MPZ, Myelin protein P0 in Equus caballus [Q6WEB5]

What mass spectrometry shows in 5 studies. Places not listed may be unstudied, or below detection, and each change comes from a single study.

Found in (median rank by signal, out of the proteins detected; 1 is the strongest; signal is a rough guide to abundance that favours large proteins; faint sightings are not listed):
• dental pulp — rank 97 of 880 (1 study)
• superficial digital flexor tendon — rank 690 of 4600 (1 study)
• deep digital flexor tendon — rank 960 of 3900 (1 study)
• left atrium — rank 1400 of 2800 (2 studies, 1100 to 1700)
• common digital extensor tendon — rank 1800 of 3800 (1 study)
• right atrium — rank 3200 of 4800 (1 study)

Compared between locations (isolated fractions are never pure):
• superficial digital flexor tendon vs common digital extensor tendon, in Equus caballus: 2.6× higher (n=19)